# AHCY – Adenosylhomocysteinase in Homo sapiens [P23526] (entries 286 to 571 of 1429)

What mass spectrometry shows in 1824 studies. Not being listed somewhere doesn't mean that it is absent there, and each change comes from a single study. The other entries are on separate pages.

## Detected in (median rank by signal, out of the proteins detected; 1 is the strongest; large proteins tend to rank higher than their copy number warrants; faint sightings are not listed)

* Jurkat cells [#210 of 5600 (19 studies, middle half 150 to 260)]
* MV4-11 cells [#220 of 6300 (6 studies, 120 to 290)]
* exocrine pancreas [#210 of 5800 (2 studies, 160 to 270)]
* microglia [#240 of 7200 (1 study)]
* dermal microvascular endothelial cells [#230 of 6700 (2 studies, 37 to 420)]
* stem cell-derived islets [#190 of 4700 (1 study)]
* HGEK-16 gingival keratinocytes [#160 of 3100 (1 study)]
* SF188 cells [#150 of 2800 (1 study)]
* articular chondrocytes [#240 of 7200 (1 study)]
* GP2d cells [#220 of 6200 (1 study)]
* KG-1 cells [#220 of 6000 (1 study)]
* Calu-3 cells (Homo sapiens with Severe acute respiratory syndrome coronavirus 2) [#250 of 7400 (4 studies, 160 to 340)]
* cancer cell lines [#240 of 6900 (2 studies, 58 to 420)]
* bronchial epithelial cells (Homo sapiens with Severe acute respiratory syndrome-related coronavirus) [#210 of 5400 (1 study)]
* 22Rv1 cells [#200 of 5100 (9 studies, middle half 170 to 280)]
* iPSC-derived myoblasts [#220 of 5700 (1 study)]
* MCF10A cells [#170 of 3400 (11 studies, middle half 140 to 310)]
* iPSC-derived neurons [#240 of 6800 (6 studies, 140 to 330)]
* SK-HEP-1 cells [#180 of 3600 (1 study)]
* MDA-MB-415 cells [#190 of 4000 (1 study)]
* bronchial epithelial cells (Homo sapiens with Severe acute respiratory syndrome coronavirus 2) [#220 of 5400 (1 study)]
* H1975 cells [#160 of 3000 (1 study)]
* pancreatic ductal adenocarcinoma cells [#110 of 1400 (1 study)]
* CHLA-266 cells [#160 of 2700 (1 study)]
* H1688 cells [#140 of 2200 (1 study)]
* EOL-1 cells [#230 of 5900 (1 study)]
* iPSC-derived astrocytes (Homo sapiens with JC polyomavirus) [#260 of 7600 (1 study)]
* KG-1a cells [#230 of 6000 (1 study)]
* fibroblasts (Homo sapiens with human cytomegalovirus) [#250 of 6600 (1 study)]
* RERF-LC-KJ cells [#170 of 3300 (1 study)]
* 3D intestinal model (Homo sapiens with Entamoeba histolytica) [#110 of 1200 (1 study)]
* neuroblastoma cells [#120 of 1600 (3 studies, 79 to 280)]
* peripheral blood leukocytes [#200 of 4100 (1 study)]
* HCCLM3 cells [#230 of 5800 (1 study)]
* iPSC-derived neuronal cells [#270 of 7600 (1 study)]
* mesangial cells [#260 of 6800 (1 study)]
* P12-ICHIKAWA cells [#180 of 3300 (1 study)]
* OPM-2 cells [#280 of 8100 (1 study)]
* Huh7 xenograft tumor (Homo sapiens with Mus musculus) [#200 of 4400 (1 study)]
* iPSC-derived podocytes [#180 of 3400 (1 study)]
* liver [#210 of 4700 (21 studies, middle half 190 to 270)]
* gastric tumor tissue immune cells [#130 of 1600 (1 study)]
* CaOV3 cells [#220 of 5000 (1 study)]
* PLB-985 cells [#240 of 5900 (1 study)]
* ABC-1 cells [#180 of 3300 (1 study)]
* Caki-2 cells [#140 of 2100 (2 studies, 130 to 160)]
* embryoid bodies [#270 of 7200 (1 study)]
* SiHa cells [#120 of 1400 (1 study)]
* BT-549 cells [#240 of 5900 (4 studies, 110 to 390)]
* NCI-H929 cells [#290 of 8500 (1 study)]
* low-density neutrophils [#180 of 3200 (1 study)]
* KARPAS-45 cells [#180 of 3400 (1 study)]
* renal proximal tubular epithelial cells (Homo sapiens with BK polyomavirus) [#280 of 7500 (1 study)]
* CFPAC-1 cells [#150 of 2200 (2 studies)]
* renal proximal tubular epithelial cells [#280 of 7500 (1 study)]
* SK-BR-3 cells [#240 of 5600 (3 studies, 210 to 790)]
* NCI-H1568 cells [#270 of 7200 (1 study)]
* colon goblet cells [#260 of 6800 (1 study)]
* RS4;11 cells [#250 of 5800 (1 study)]
* iPSC-derived cardiac cells [#270 of 6800 (1 study)]
* NALM-6 cells [#290 of 8100 (1 study)]
* U251 cells [#240 of 5400 (3 studies, 120 to 270)]
* iPSC-derived midbrain dopaminergic neurons [#270 of 6800 (2 studies)]
* iPSC-derived neural stem cells [#130 of 1500 (1 study)]
* melanoma [#280 of 7300 (3 studies, 110 to 440)]
* MM6 cells [#250 of 5900 (1 study)]
* TEX cells [#270 of 6800 (1 study)]
* UT-7 cells [#250 of 5900 (1 study)]
* iPSC-derived neural stem cells (Homo sapiens with Dengue virus) [#130 of 1500 (1 study)]
* small airway [#170 of 2600 (1 study)]
* PEER cells [#190 of 3400 (1 study)]
* ChiPS4 cells [#210 of 3900 (1 study)]
* DLD-1 cells [#220 of 4200 (8 studies, middle half 160 to 290)]
* bronchial epithelial cells [#200 of 3700 (3 studies, 190 to 370)]
* NB4 cells [#240 of 4900 (2 studies, 180 to 290)]
* H292 cells [#140 of 1700 (1 study)]
* naive pluripotent stem cells [#220 of 4300 (1 study)]
* Mono-Mac-6 cells [#260 of 6000 (1 study)]
* BT40 cells [#230 of 4600 (1 study)]
* DKFZ-BT66 cells [#260 of 5700 (1 study)]
* ALL-SIL cells [#200 of 3300 (1 study)]
* ML-2 cells [#260 of 5800 (1 study)]
* SET-2 cells [#260 of 5900 (1 study)]
* HFFF2 cells (Homo sapiens with Human betaherpesvirus 5) [#280 of 6800 (1 study)]
* low-grade serous ovarian carcinoma cell lines [#260 of 5500 (1 study)]
* A549 cells (Homo sapiens with Severe acute respiratory syndrome coronavirus 2) [#220 of 4100 (4 studies, 85 to 300)]
* SNU-387 cells [#270 of 6300 (2 studies, 180 to 370)]
* SeAx cells [#200 of 3500 (1 study)]
* intestinal organoids [#120 of 1200 (2 studies, 93 to 150)]
* HEK293T cells (Homo sapiens with Human immunodeficiency virus 1) [#98 of 800 (1 study)]
* KM12 cells [#260 of 5500 (2 studies, 220 to 300)]
* neuroepithelial stem cells [#200 of 3200 (1 study)]
* THP-1 cells [#230 of 4400 (20 studies, middle half 180 to 370)]
* THP-1 cells (Homo sapiens with Semliki Forest virus) [#250 of 4900 (1 study)]
* MUTZ-3 cells [#230 of 4200 (1 study)]
* MDA-MB-231 cells [#230 of 4100 (40 studies, middle half 140 to 320)]
* breast cell lines [#170 of 2300 (1 study)]
* HEL cells [#260 of 5500 (1 study)]
* midbrain organoids [#230 of 4400 (2 studies, 210 to 260)]
* MelJuSo cells [#250 of 5000 (2 studies, 180 to 330)]
* nasal epithelium ALI culture (Homo sapiens with Severe acute respiratory syndrome coronavirus 2) [#230 of 4300 (1 study)]
* HUVEC [#280 of 6000 (7 studies, 200 to 730)]
* RC-K8 cells [#320 of 7800 (1 study)]
* pelvis [#260 of 5400 (1 study)]
* bile [#160 of 2000 (2 studies, 150 to 180)]
* cortical organoids [#250 of 4800 (5 studies, 130 to 420)]
* Caki-1 cells [#170 of 2200 (3 studies, 150 to 380)]
* bone marrow leukemic blasts [#170 of 2200 (1 study)]
* jejunal enteroids [#300 of 6700 (1 study)]
* AC16 cells [#290 of 6500 (2 studies, 240 to 350)]
* pancreatic islets [#250 of 4700 (3 studies, 200 to 310)]
* iPSC-derived neural cells [#330 of 8300 (1 study)]
* nasal epithelium ALI culture [#240 of 4300 (1 study)]
* LUHMES cells [#250 of 4700 (2 studies, 180 to 320)]
* tumor pericytes [#270 of 5600 (1 study)]
* hepatocytes [#220 of 3500 (7 studies, 170 to 400)]
* HT-1080 cells [#260 of 5000 (5 studies, 140 to 280)]
* OCI-AML3 cells [#240 of 4300 (3 studies, 140 to 250)]
* pancreatic neuroendocrine neoplasm [#310 of 7000 (1 study)]
* hepatocyte-like cells [#210 of 3300 (1 study)]
* LNCaP-abl cells [#160 of 1900 (1 study)]
* OCI cells [#200 of 2900 (1 study)]
* NCM460 cells [#140 of 1300 (1 study)]
* urothelial tumoroids [#230 of 3800 (1 study)]
* retinal pigment epithelium [#310 of 7100 (1 study)]
* MM.1S cells [#280 of 5600 (8 studies, middle half 230 to 330)]
* KYSE-270 cells [#340 of 8300 (1 study)]
* double-positive cells [#290 of 5800 (1 study)]
* C-28/I2 cells [#230 of 3800 (1 study)]
* reticulocytes [#130 of 1200 (1 study)]
* imBMEP-A cells [#220 of 3500 (1 study)]
* VL-17A cells [#300 of 6100 (1 study)]
* U937 cells [#280 of 5400 (6 studies, 140 to 370)]
* HPAC cells [#190 of 2400 (3 studies, 160 to 270)]
* 786-O cells [#130 of 1100 (4 studies, 41 to 290)]
* SUM159PT cells [#280 of 5600 (6 studies, 91 to 680)]
* cancer-associated fibroblasts [#310 of 6700 (2 studies, 220 to 410)]
* A375 cells [#290 of 5600 (16 studies, middle half 230 to 320)]
* LP-1 cells [#350 of 8100 (1 study)]
* HMC3 cells [#340 of 8100 (2 studies, 170 to 520)]
* C-33 A cells [#140 of 1400 (1 study)]
* GAMG cells [#320 of 7000 (2 studies, 180 to 460)]
* CD4+CCR6+ T cells [#270 of 5000 (1 study)]
* patient-derived glioblastoma cells [#250 of 4100 (1 study)]
* MD55A3 cells [#340 of 7700 (1 study)]
* Flp-In T-REx 293 cells [#350 of 8300 (1 study)]
* RPMI-8226 cells [#270 of 4900 (3 studies, 210 to 350)]
* NCI-H23 cells [#290 of 5400 (2 studies, 130 to 440)]
* bone marrow stromal cells [#210 of 2800 (2 studies, 190 to 220)]
* KKU-100 cells [#44 of 130 (1 study)]
* naive T cells [#290 of 5400 (1 study)]
* RMG-1 cells [#200 of 2500 (1 study)]
* lens [#120 of 880 (2 studies, 78 to 150)]
* intestinal epithelial cell monolayers [#290 of 5500 (1 study)]
* uterine fluid [#190 of 2400 (1 study)]
* head and neck squamous cell carcinoma tumor [#380 of 9200 (1 study)]
* skin organoid epidermis [#330 of 7100 (1 study)]
* A375R cells [#300 of 5600 (1 study)]
* MOLT-16 cells [#230 of 3400 (1 study)]
* LN-18 cells [#190 of 2300 (1 study)]
* ACHN cells [#230 of 3400 (1 study)]
* MDA-MB-231-LM2 cells [#300 of 5600 (1 study)]
* olfactory neuroepithelial cells [#220 of 2900 (1 study)]
* pancreatic tumor epithelium [#220 of 3200 (1 study)]
* thyroid gland [#250 of 4000 (3 studies, 180 to 410)]
* BJ-5ta cells [#320 of 6400 (1 study)]
* LOUCY cells [#240 of 3600 (1 study)]
* iPSC-derived cardiomyocytes [#270 of 4600 (8 studies, middle half 130 to 370)]
* A549 cells (Homo sapiens with Human adenovirus C serotype 5) [#300 of 5600 (1 study)]
* skull [#260 of 4200 (2 studies, 250 to 280)]
* KMS-34 cells [#280 of 4700 (1 study)]
* vertebra [#310 of 5700 (1 study)]
* blood outgrowth endothelial cells [#370 of 8300 (1 study)]
* epidermis of skin equivalent [#250 of 3700 (1 study)]
* SK-OV-3 cells [#260 of 3900 (5 studies, 140 to 390)]
* iPSC-derived microglia [#280 of 4800 (4 studies, 170 to 450)]
* 1BR3-hTERT cells [#350 of 7400 (1 study)]
* HFE cells [#170 of 1700 (1 study)]
* MDA-MB-468 cells [#310 of 5600 (5 studies, 260 to 410)]
* ECRF24 cells [#240 of 3300 (1 study)]
* cardiac organoids [#300 of 5200 (2 studies)]
* exocrine pancreas parenchyma [#200 of 2500 (1 study)]
* brainstem organoids [#230 of 3000 (1 study)]
* kidney [#220 of 2700 (10 studies, middle half 140 to 260)]
* brain endothelial cells [#380 of 8500 (1 study)]
* gastric tumor stroma [#160 of 1500 (1 study)]
* BPH1 cells [#170 of 1600 (1 study)]
* Hs68 cells [#140 of 1200 (1 study)]
* WI-38 cells [#210 of 2500 (1 study)]
* LS174T cells [#290 of 4700 (2 studies, 140 to 450)]
* hippocampal graft (Homo sapiens with Mus musculus) [#370 of 7600 (1 study)]
* iPSC-derived cortical neurons [#310 of 5500 (2 studies, 140 to 480)]
* OSU-CLL cells [#120 of 840 (1 study)]
* SUP-T1 cells [#220 of 2700 (2 studies, 160 to 280)]
* testis [#260 of 3900 (2 studies, 240 to 290)]
* AMO-1 cells [#270 of 3900 (2 studies, 250 to 280)]
* hTERT RPE-1 cells [#360 of 7100 (3 studies, 240 to 440)]
* luminal progenitor cells [#330 of 5800 (1 study)]
* HEK293T cells (Homo sapiens with Human immunodeficiency virus 2) [#120 of 820 (1 study)]
* epithelium overlying fibroblastic foci [#220 of 2500 (1 study)]
* HPAF-II cells [#220 of 2700 (3 studies, 200 to 770)]
* HPB-ALL cells [#250 of 3200 (1 study)]
* HFFF2 cells [#360 of 6700 (1 study)]
* cultured breast cell line [#360 of 6900 (1 study)]
* lung endothelial cells [#400 of 8500 (1 study)]
* breast tumor [#250 of 3200 (9 studies, middle half 190 to 420)]
* upper respiratory tract swabs (Homo sapiens with Severe acute respiratory syndrome coronavirus 2) [#150 of 1200 (1 study)]
* OMM2.5 cells [#260 of 3400 (1 study)]
* differentiated neurons [#250 of 3200 (1 study)]
* CD34+ hematopoietic stem/progenitor cells [#370 of 7000 (1 study)]
* HFFF-TERT fibroblasts [#370 of 6900 (2 studies, 300 to 440)]
* AML cells [#340 of 5800 (4 studies, 91 to 680)]
* red blood cells [#98 of 490 (9 studies, middle half 70 to 100)]
* RPTEC/TERT1 cells [#260 of 3300 (2 studies, 220 to 300)]
* naive B cells [#260 of 3300 (2 studies)]
* decidua [#200 of 1900 (1 study)]
* pancreas [#230 of 2600 (7 studies, 170 to 310)]
* epidermis [#210 of 2100 (4 studies, 190 to 670)]
* OCI-AML5 cells [#350 of 5900 (1 study)]
* hCMEC/D3 cells [#340 of 5500 (2 studies, 260 to 420)]
* activated CD4+ T cells [#270 of 3400 (1 study)]
* Huh7 cells (Homo sapiens with Zika virus) [#190 of 1800 (1 study)]
* HFF-1 cells [#310 of 4700 (4 studies, 280 to 580)]
* colorectal tumor [#290 of 4000 (5 studies, 180 to 700)]
* astrocytes [#290 of 4000 (3 studies, 140 to 750)]
* HFFF-TERT fibroblasts (Homo sapiens with Vaccinia virus) [#380 of 6900 (2 studies, 310 to 460)]
* RT-112 cells [#230 of 2600 (2 studies, 140 to 330)]
* cardiac endothelial cells [#420 of 8400 (1 study)]
* glioblastoma [#270 of 3400 (8 studies, middle half 250 to 360)]
* ascending colon [#220 of 2300 (1 study)]
* QH cells [#280 of 3500 (1 study)]
* tumor interstitial fluid [#170 of 1400 (2 studies, 77 to 270)]
* B-ALL cells [#200 of 1800 (1 study)]
* liver endothelial cells [#430 of 8400 (1 study)]
* placenta barrier model [#400 of 7000 (1 study)]
* HFFF-TERT fibroblasts (Homo sapiens with Human betaherpesvirus 5) [#400 of 7000 (2 studies, 330 to 460)]
* Panc 10.05 cells [#350 of 5500 (1 study)]
* NCH82 cells [#240 of 2600 (1 study)]
* kidney endothelial cells [#440 of 8500 (1 study)]
* mobilized peripheral blood CD34+ cells [#430 of 8300 (1 study)]
* anterior lens capsule [#350 of 5500 (1 study)]
* SUIT-2.028 cells [#200 of 1700 (1 study)]
* IMR-32 cells [#270 of 3200 (1 study)]
* lung adenocarcinoma cells [#360 of 5600 (3 studies, 210 to 590)]
* arterial media [#120 of 670 (1 study)]
* pancreatic tumor [#350 of 5100 (4 studies, 310 to 430)]
* neutrophils [#270 of 3100 (4 studies, 210 to 360)]
* brain microvascular endothelial cells [#340 of 4900 (5 studies, 280 to 470)]
* hematopoietic stem cells [#290 of 3500 (1 study)]
* coronary artery smooth muscle cells [#300 of 3600 (2 studies, 240 to 350)]
* iPSC-derived neural stem cells (Homo sapiens with Zika virus) [#190 of 1500 (1 study)]
* neurons [#370 of 5800 (1 study)]
* LPS141 cells [#400 of 6600 (1 study)]
* liver sinusoidal endothelial cells [#410 of 6800 (1 study)]
* pericytes [#400 of 6500 (1 study)]
* BT12 cells [#240 of 2400 (1 study)]
* LN-229 cells [#220 of 2000 (2 studies, 110 to 330)]
* ReN-derived astrocytes [#240 of 2300 (1 study)]
* skin tumor [#290 of 3500 (2 studies, 280 to 310)]
* OVCAR-8 cells [#390 of 6000 (3 studies, 190 to 590)]
* tumor [#400 of 6200 (1 study)]
* aortic endothelial cells [#390 of 6100 (2 studies, 380 to 410)]
* BEAS-2B cells [#250 of 2500 (3 studies, 110 to 500)]
* alveolar type 2 epithelial cells [#260 of 2600 (1 study)]
* brain organoids (Homo sapiens with Oropouche virus) [#360 of 5200 (1 study)]
* WPMY-1 cells [#280 of 3100 (1 study)]
* cortical plate [#260 of 2600 (1 study)]
* CD4+ T cells [#370 of 5200 (4 studies, 240 to 1100)]
* seminal plasma [#140 of 780 (1 study)]
* colon [#340 of 4300 (9 studies, middle half 250 to 500)]
* THP-1 macrophages [#290 of 3200 (11 studies, middle half 240 to 380)]
* MO3.13 cells [#220 of 1800 (4 studies, 68 to 310)]
* Calu-3 cells [#440 of 7400 (2 studies, 280 to 610)]
* brainstem [#330 of 4000 (1 study)]
* HPNE cells [#360 of 4900 (1 study)]
* HFFF-TERT fibroblasts (Homo sapiens with human cytomegalovirus) [#400 of 5800 (1 study)]
* prostate tumor orthograft (Homo sapiens with Mus musculus) [#280 of 3000 (1 study)]
* leukemic stem/progenitor cells [#460 of 7800 (1 study)]
* SQ20B cells [#300 of 3200 (1 study)]
* VM-Cub-1 cells [#260 of 2400 (1 study)]
* tear fluid [#240 of 2100 (8 studies, middle half 210 to 330)]
* LGG275 astrocytoma cells [#380 of 5300 (1 study)]
* dermal fibroblasts [#390 of 5300 (10 studies, middle half 360 to 600)]
* liver spheroids [#320 of 3700 (2 studies, 200 to 440)]
* HFF-1 cells (Homo sapiens with Human betaherpesvirus 5) [#380 of 5100 (1 study)]
* pluripotent stem cell-derived neurons [#340 of 4100 (1 study)]